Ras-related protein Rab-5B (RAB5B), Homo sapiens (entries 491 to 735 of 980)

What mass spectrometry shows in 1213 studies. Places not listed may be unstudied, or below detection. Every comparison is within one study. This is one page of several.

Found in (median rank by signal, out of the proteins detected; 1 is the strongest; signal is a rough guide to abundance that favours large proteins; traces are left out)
KBM-7 cells  no. 2800 of 7500 (1 study)
MRC-5 cells  no. 2200 of 4700 (2 studies, 1800 to 2700)
HFF-1 cells (Homo sapiens with Human betaherpesvirus 5)  no. 2300 of 5100 (1 study)
liver sinusoidal endothelial cells  no. 2700 of 6800 (1 study)
A2780 cells  no. 2800 of 7300 (3 studies, 1100 to 4500)
iPSC-derived podocytes  no. 1900 of 3400 (1 study)
memory T cells  no. 2400 of 5500 (1 study)
WM239A cells  no. 2800 of 7200 (1 study)
left atrial appendage  no. 1500 of 2200 (1 study)
SaOS-2 cells  no. 2400 of 5400 (2 studies, 1800 to 3000)
HEK293T cells  no. 2500 of 6000 (28 studies, middle half 1800 to 2700)
pericytes (Homo sapiens with Human immunodeficiency virus 1 with Severe acute respiratory syndrome coronavirus 2)  no. 2600 of 6500 (1 study)
EOL-1 cells  no. 2500 of 5900 (1 study)
Ewing sarcoma xenograft tumors (Homo sapiens with Mus musculus)  no. 2400 of 5600 (1 study)
A549-ACE2 cells (Homo sapiens with Severe acute respiratory syndrome coronavirus 2)  no. 2400 of 5400 (2 studies, 2300 to 2500)
cartilage chondrocytes  no. 1800 of 3100 (1 study)
HepG2 cells  no. 2600 of 6400 (16 studies, middle half 2100 to 3100)
OCI-AML3 cells  no. 2400 of 5200 (2 studies, 2000 to 2700)
intrahepatic cholangiocarcinoma cell lines  no. 1700 of 2700 (1 study)
HepaRG cells  no. 1600 of 2400 (1 study)
embryonic stem cells  no. 3000 of 8100 (4 studies, 2500 to 5500)
MDA-MB-231 cells  no. 2300 of 4900 (26 studies, middle half 1500 to 2700)
OE19 cells  no. 1900 of 3200 (1 study)
NCI-H2030 cells  no. 2500 of 5600 (2 studies, 2000 to 3000)
UPMD2 cells  no. 1900 of 3200 (1 study)
NCI-H838 cells  no. 1900 of 3100 (1 study)
A549 cells  no. 2700 of 6700 (22 studies, middle half 2200 to 3600)
MOLT-4 cells  no. 2600 of 6100 (1 study)
MDA-MB-468 cells  no. 2700 of 6700 (3 studies, 2500 to 4200)
MD55A3 cells  no. 2900 of 7700 (1 study)
CHLA-266 cells  no. 1800 of 2700 (1 study)
SW1990 cells  no. 2800 of 7000 (1 study)
GP2d cells  no. 2600 of 6200 (1 study)
BT40 cells  no. 2300 of 4600 (1 study)
pancreatic islets  no. 2300 of 4700 (3 studies, 1300 to 3100)
LP-1 cells  no. 3000 of 8100 (1 study)
pericytes (Homo sapiens with Severe acute respiratory syndrome coronavirus 2)  no. 2700 of 6500 (1 study)
HEL92.1.7 cells  no. 2600 of 5800 (1 study)
KGN cells  no. 2200 of 4100 (3 studies, 1300 to 2200)
A549 cells (Homo sapiens with Severe acute respiratory syndrome coronavirus 2)  no. 2600 of 6000 (2 studies, 2200 to 3000)
glomerulus  no. 1800 of 2900 (2 studies, 1100 to 2600)
OVSAHO cells  no. 2400 of 5000 (1 study)
spleen  no. 1900 of 3200 (1 study)
hepatocyte spheroids  no. 1900 of 3100 (1 study)
U2OS cells  no. 2800 of 6500 (14 studies, middle half 2300 to 3400)
neural stem cell spheroids  no. 1800 of 2600 (1 study)
colorectal tumor  no. 2200 of 4000 (5 studies, 1800 to 3300)
PLB-985 cells  no. 2600 of 5900 (1 study)
BT-474 cells  no. 2600 of 5800 (4 studies, 2000 to 3300)
DU145 cells  no. 2700 of 6200 (2 studies, 2700 to 2800)
H1975 cells  no. 1900 of 3000 (1 study)
A1847 cells  no. 2300 of 4400 (1 study)
SK-MEL-2 cells  no. 2800 of 6600 (1 study)
HCT116 cells  no. 2800 of 6300 (19 studies, middle half 2200 to 3800)
HCC1937 cells  no. 2200 of 4100 (1 study)
NB1 cells  no. 3200 of 8300 (2 studies, 1900 to 4500)
AC16 cells (Homo sapiens with Severe acute respiratory syndrome coronavirus 2)  no. 2300 of 4400 (1 study)
cultured cancer cells  no. 3200 of 8300 (1 study)
NCI-H1650 cells  no. 2000 of 3300 (1 study)
trophectoderm stem cells  no. 1900 of 3000 (1 study)
B cells  no. 2300 of 4400 (2 studies, 520 to 4100)
SCC61 cells  no. 2000 of 3300 (1 study)
podocytes  no. 1900 of 2900 (1 study)
H460 cells  no. 2800 of 6500 (1 study)
pancreatic duct-like organoids  no. 2500 of 5200 (2 studies, 2500 to 2600)
MRC-5 cells (Homo sapiens with Simian adenovirus Y25 with Severe acute respiratory syndrome coronavirus 2)  no. 2700 of 5900 (1 study)
Huh7 xenograft tumor (Homo sapiens with Mus musculus)  no. 2400 of 4400 (1 study)
pancreatic stroma  no. 2600 of 5300 (1 study)
BT-549 cells  no. 2700 of 5900 (4 studies, 1700 to 4100)
EA.hy926 cells  no. 3200 of 7900 (2 studies, 3000 to 3300)
QH cells  no. 2100 of 3500 (1 study)
A375R cells  no. 2700 of 5600 (1 study)
MUTZ-3 cells  no. 2300 of 4200 (1 study)
limbal epithelial stem cells  no. 2300 of 4100 (1 study)
HUVEC-CS cells  no. 2800 of 5900 (1 study)
HFFF2 cells (Homo sapiens with Human betaherpesvirus 5)  no. 3000 of 6800 (1 study)
THP-1 macrophages (Homo sapiens with Vaccinia virus)  no. 3000 of 7200 (1 study)
HAP1 cells  no. 3000 of 7100 (9 studies, middle half 2600 to 3400)
pancreatic neuroendocrine neoplasm  no. 3000 of 7000 (1 study)
metastatic pancreatic ductal adenocarcinoma tumor  no. 3000 of 7000 (1 study)
paraganglioma  no. 2100 of 3500 (1 study)
iPSC-derived cardiomyocyte differentiation culture  no. 2400 of 4400 (1 study)
ChiPS4 cells  no. 2300 of 3900 (1 study)
SD-1 cells  no. 2800 of 5700 (1 study)
NALM-6 cells  no. 3300 of 8100 (1 study)
MCF7 and T47D cells  no. 3100 of 7400 (1 study)
WaGa cells (Homo sapiens with Merkel cell polyomavirus)  no. 2400 of 4200 (1 study)
Expi293F cells  no. 2100 of 3400 (1 study)
U937 cells  no. 2700 of 5400 (6 studies, 2000 to 4600)
HFF-1 cells (Homo sapiens with Monkeypox virus)  no. 2000 of 3000 (1 study)
LS174T cells  no. 2900 of 6000 (1 study)
MIA PaCa-2 cells  no. 2900 of 6100 (9 studies, middle half 2600 to 3100)
craniopharyngioma  no. 2200 of 3600 (1 study)
BJ-5ta cells  no. 3000 of 6400 (1 study)
HGEK-16 gingival keratinocytes (Homo sapiens with Aggregatibacter actinomycetemcomitans)  no. 2100 of 3300 (1 study)
medulloblastoma  no. 3300 of 7700 (2 studies, 2600 to 3900)
JJN-3 cells  no. 3400 of 8400 (1 study)
KURAMOCHI cells  no. 2700 of 5100 (1 study)
HGEK-16 gingival keratinocytes (Homo sapiens with Aggregatibacter aphrophilus)  no. 2200 of 3300 (1 study)
bone marrow plasma cells  no. 2600 of 4900 (2 studies, 1400 to 3900)
lymphoma cell lines  no. 3600 of 9100 (1 study)
cytotrophoblast progenitor cells  no. 2000 of 2900 (1 study)
H4 cells  no. 2700 of 5100 (1 study)
SK-N-SH cells (Homo sapiens with Severe acute respiratory syndrome coronavirus 2)  no. 2600 of 4600 (1 study)
urothelial tumoroids  no. 2300 of 3800 (1 study)
acute myeloid leukemia cells  no. 2500 of 4300 (1 study)
SK-N-BE(2)-C cells  no. 2600 of 4700 (1 study)
embryoid bodies  no. 3200 of 7200 (1 study)
A375 cells  no. 2900 of 5900 (12 studies, middle half 2500 to 3700)
CD34+ hematopoietic stem/progenitor cells  no. 3100 of 7000 (1 study)
pelvis bone marrow  no. 2800 of 5500 (1 study)
OV231 cells  no. 3200 of 7200 (1 study)
urothelial tumor cells  no. 2300 of 3700 (1 study)
HPNE cells  no. 2700 of 4900 (1 study)
HGEK-16 gingival keratinocytes  no. 2100 of 3100 (1 study)
bone marrow mesenchymal progenitor cells  no. 2200 of 3500 (1 study)
293T cells (Homo sapiens with Severe acute respiratory syndrome coronavirus 2)  no. 3300 of 7600 (1 study)
thymus  no. 2100 of 3100 (1 study)
293T cells  no. 3300 of 7600 (1 study)
synovial membrane  no. 3200 of 7000 (1 study)
Ramos cells  no. 3100 of 6600 (3 studies, 2800 to 4700)
A549 cells (Homo sapiens with Simian adenovirus Y25 with Severe acute respiratory syndrome coronavirus 2)  no. 3100 of 6400 (1 study)
pancreatic cancer cells  no. 2900 of 5900 (2 studies, 2400 to 3500)
T2 cells  no. 2600 of 4700 (1 study)
HFFF-TERT fibroblasts  no. 3200 of 6900 (2 studies, 2400 to 4000)
SCaBER cells  no. 2800 of 5400 (1 study)
OCI-AML5 cells  no. 3000 of 5900 (1 study)
HFFF-TERT fibroblasts (Homo sapiens with Vaccinia virus)  no. 3200 of 6900 (2 studies, 2400 to 4100)
A549-hACE2 cells  no. 3200 of 6700 (1 study)
LS180 cells  no. 4000 of 11000 (1 study)
NCI-H1975 cells  no. 2900 of 5500 (2 studies, 1700 to 4100)
naive pluripotent stem cells  no. 2500 of 4300 (1 study)
dental pulp stem cells  no. 2600 of 4400 (1 study)
UT-7 cells  no. 3000 of 5900 (1 study)
Merkel cell carcinoma xenograft tumor (Homo sapiens with Mus musculus)  no. 4000 of 11000 (1 study)
143B cells  no. 2600 of 4500 (1 study)
SQ20B cells  no. 2200 of 3200 (1 study)
RKO cells  no. 3200 of 6500 (6 studies, 1900 to 4700)
THP-1 cells (Homo sapiens with Semliki Forest virus)  no. 2800 of 4900 (1 study)
Caco-2 cells (Homo sapiens with Severe acute respiratory syndrome coronavirus 2)  no. 2800 of 5100 (4 studies, 2600 to 3200)
KARPAS-45 cells  no. 2300 of 3400 (1 study)
stem cell-derived cerebral organoids  no. 2900 of 5600 (1 study)
CD4+CCR6+ T cells  no. 2800 of 5000 (1 study)
HBEC3-KT cells  no. 2700 of 4600 (1 study)
intracellular in epithelial cells (Pseudomonas aeruginosa with Homo sapiens)  no. 2600 of 4200 (1 study)
AGS cells  no. 2900 of 5300 (3 studies, 2000 to 2900)
OKF6/TERT1 cells  no. 2500 of 4100 (1 study)
OECM-1 cells  no. 3200 of 6700 (1 study)
BxPC-3 cells  no. 2300 of 3400 (1 study)
SU.86.86 cells  no. 3500 of 7900 (1 study)
KM12 cells  no. 3200 of 6700 (1 study)
ME-1 cells  no. 3000 of 5800 (1 study)
A549-hACE2 cells (Homo sapiens with Severe acute respiratory syndrome coronavirus 2)  no. 3300 of 6700 (1 study)
LPS141 cells  no. 3200 of 6600 (1 study)
ileum  no. 2400 of 3500 (1 study)
cardiac microtissue  no. 2300 of 3300 (1 study)
skull bone marrow  no. 2700 of 4300 (1 study)
CHME3 cells  no. 2500 of 3800 (1 study)
Hs 578T cells  no. 3000 of 5600 (2 studies, 3000 to 3100)
U251 cells  no. 3000 of 5400 (3 studies, 2100 to 3500)
osteoblasts  no. 3400 of 7100 (1 study)
induced pluripotent stem cells  no. 3600 of 7800 (13 studies, middle half 3000 to 4100)
K562 cells  no. 3400 of 6900 (13 studies, middle half 2700 to 3800)
IGROV1 cells  no. 3000 of 5200 (1 study)
A-498 cells  no. 3600 of 7400 (1 study)
HFFF-TERT fibroblasts (Homo sapiens with Human betaherpesvirus 5)  no. 3500 of 7000 (2 studies, 2600 to 4400)
ERα-CALUX cells  no. 2900 of 4700 (1 study)
valve interstitial cells  no. 3700 of 7600 (1 study)
fibroblasts (Homo sapiens with Human betaherpesvirus 5)  no. 3600 of 6900 (1 study)
HepAD38 cells  no. 2900 of 4400 (1 study)
A549 cells (Homo sapiens with Influenza B virus)  no. 3100 of 5300 (1 study)
NT2-D1 cells  no. 3000 of 5000 (1 study)
SIG-M5 cells  no. 3300 of 5800 (1 study)
A549 cells (Homo sapiens with Influenza A virus)  no. 4000 of 8600 (3 studies, 2900 to 4400)
1BR3-hTERT cells  no. 3800 of 7400 (1 study)
medulloblastoma tumor  no. 4000 of 8300 (1 study)
KYSE-270 cells  no. 4000 of 8300 (1 study)
SUM159PT cells  no. 3400 of 6000 (4 studies, 2600 to 4000)
LM2 cells  no. 3800 of 7400 (1 study)
A431 cells  no. 4000 of 7900 (3 studies, 1400 to 4300)
cancer cell lines  no. 3700 of 6600 (1 study)
SKOV3-IP1 cells  no. 3600 of 6300 (1 study)
KG-1 cells  no. 3500 of 6000 (1 study)
cultured breast cell line  no. 3800 of 6900 (1 study)
urothelial cells  no. 4000 of 7500 (1 study)
TEX cells  no. 3800 of 6800 (1 study)
lentoid bodies  no. 4300 of 8700 (1 study)
GSC456 glioblastoma stem cells  no. 3900 of 7000 (1 study)
Mono-Mac-6 cells  no. 3600 of 6000 (1 study)
urothelial cells (Homo sapiens with BK polyomavirus)  no. 4000 of 7500 (1 study)
LUHMES cells  no. 3200 of 4700 (2 studies, 2500 to 3900)
U1 cells (Homo sapiens with Human immunodeficiency virus 1)  no. 3800 of 6400 (1 study)
JeKo-1 cells  no. 3500 of 5500 (1 study)
VL-17A cells  no. 3700 of 6100 (1 study)
HCCLM3 cells  no. 3700 of 5800 (1 study)
D283 Med cells  no. 4700 of 9600 (1 study)
K029A cells  no. 3900 of 6600 (1 study)
HaCaT cells (Homo sapiens with Human alphaherpesvirus 1)  no. 3900 of 6600 (1 study)
KG-1a cells  no. 3800 of 6000 (1 study)
NIH:OVCAR-3 cells  no. 3400 of 4900 (1 study)
hESC-derived organoids  no. 4100 of 7200 (1 study)
NCI-H1568 cells  no. 4100 of 7200 (1 study)
SK-BR-3 cells  no. 3800 of 5700 (2 studies, 3600 to 3900)
BLM cells  no. 4400 of 7700 (1 study)
cervical squamous cell carcinoma cells  no. 4000 of 6300 (1 study)
iPSC-derived midbrain progenitor cells  no. 4100 of 6700 (1 study)
tumor pericytes  no. 3800 of 5600 (1 study)
SNU-C5 cells (Homo sapiens with Escherichia coli)  no. 4900 of 9100 (1 study)
renal proximal tubular epithelial cells (Homo sapiens with BK polyomavirus)  no. 4400 of 7500 (1 study)
renal proximal tubular epithelial cells  no. 4400 of 7500 (1 study)
MM6 cells  no. 4000 of 5900 (1 study)
MDA-MB-231-LM2 cells  no. 3900 of 5600 (1 study)
SKM-1 cells  no. 4100 of 6000 (1 study)
OCI-Ly1 cells  no. 4700 of 7900 (1 study)
SK-MEL-147 cells  no. 4700 of 8000 (1 study)
Hep3B2.1-7 cells  no. 4300 of 6600 (1 study)
SNU-423 cells  no. 4400 of 6600 (1 study)
MEL202 R625G-DEG cells  no. 4800 of 7900 (1 study)
mesangial cells  no. 4500 of 6800 (1 study)
SNU-C5 cells  no. 4900 of 8000 (1 study)
OV81.2 cells  no. 4700 of 7200 (1 study)
giant cell tumor of bone cells  no. 4900 of 7000 (1 study)
1321N1 cells  no. 6200 of 11000 (1 study)

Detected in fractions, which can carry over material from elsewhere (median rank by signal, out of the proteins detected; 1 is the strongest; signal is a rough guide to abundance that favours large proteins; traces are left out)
THP-1 macrophages, lipid droplets  no. 85 of 1600 (1 study)
P493-6 cells, membranes  no. 130 of 2700 (1 study)
HEK293T cells, REEP5-positive ER membrane vesicles  no. 190 of 3700 (1 study)
red blood cells, membranes  no. 120 of 1100 (1 study)
C91/PL cells, virions (Homo sapiens with Human T-lymphotropic virus 1)  no. 160 of 2100 (1 study)
brain white matter, myelin  no. 290 of 4600 (1 study)
MRC-5 cells, membranes  no. 250 of 2800 (1 study)
myoblasts, membranes  no. 270 of 3000 (1 study)
lens, urea-insoluble fraction  no. 100 of 400 (1 study)
HEK293T cells, microsomes  no. 430 of 6400 (1 study)
ARPE-19 cells, late endosomes  no. 270 of 2400 (1 study)
brain, extracellular vesicles  no. 290 of 2400 (2 studies, 270 to 320)
urine, extracellular vesicles  no. 250 of 1700 (5 studies, 180 to 780)
PC-3 cells, extracellular vesicles  no. 160 of 670 (1 study)
ARPE-19 cells, early endosomes  no. 330 of 2600 (1 study)
PANC-1 cells, extracellular vesicles  no. 350 of 2500 (1 study)
HEK293T cells, SEC61b-positive ER membrane vesicles  no. 300 of 1700 (1 study)
amniotic fluid, extracellular vesicles  no. 440 of 3400 (3 studies, 310 to 720)
NB-EBC1 cells, plasma membrane  no. 540 of 5000 (1 study)
seminal plasma, extracellular vesicles  no. 360 of 2200 (1 study)
ARPE-19 cells, extracellular vesicles  no. 330 of 1700 (1 study)
N/TERT keratinocytes, cell surface  no. 420 of 2800 (1 study)